== Homo sapiens BDKRB2 B2 bradykinin receptor ==

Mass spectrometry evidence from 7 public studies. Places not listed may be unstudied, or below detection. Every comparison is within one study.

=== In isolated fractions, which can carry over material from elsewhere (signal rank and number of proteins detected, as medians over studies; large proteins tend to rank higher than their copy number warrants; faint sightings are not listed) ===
- HFFF-TERT fibroblasts, cell surface — #420 of 1900 (2 studies, 230 to 610)

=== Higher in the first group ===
- NP-40-soluble fraction of human IMR90 lung fibroblasts | replicative senescent vs proliferative | 1.6× (n=4)
- NP-40-soluble fraction of human IMR90 lung fibroblasts | replicative senescent vs proliferative, both ATP-supplemented | 2× (n=4)
- proliferative early-passage human IMR90 lung fibroblasts | DMAG-17 (3 days) vs untreated | 2.1× (n=3)
- human MCF7 breast cancer cells | STARD7 shRNA knockdown vs control shRNA | quantified only in STARD7 knockdown (n=3)

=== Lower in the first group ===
- human HFFF-TERT fibroblasts, cell-surface glycoprotein enrichment | vaccinia virus infection (18 h) vs mock | 2.1× (n=2)
- human induced pluripotent stem cells 201B7 vs human dermal fibroblasts HDF1388 in culture | iPSC 201B7 vs parental dermal fibroblasts | quantified only in Fibroblasts (n=3)

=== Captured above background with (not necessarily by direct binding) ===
- streptavidin pull-downs from sucrose-gradient fractions of human cells expressing MyrPalm-BirA* | biotin vs no biotin in MyrPalm-BirA* cells | quantified only in MyrPalm plus biotin (n=3)
- streptavidin pull-downs from sucrose-gradient fractions of human cells expressing MyrPalm-BirA* vs streptavidin pull-downs from sucrose-gradient fractions of human cells expressing BirA* | MyrPalm-BirA* with biotin vs non-targeted BirA* | quantified only in MyrPalm plus biotin (n=2)

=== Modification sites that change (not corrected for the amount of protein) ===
- S366 phosphorylation (P30411): human DLD-1 cells | 10% serum (10 min) vs untreated | 6.7× higher (n=4)
- T369 phosphorylation (P30411): human ML-1 cells | 10% serum (10 min) vs untreated | 3.3× lower (n=4)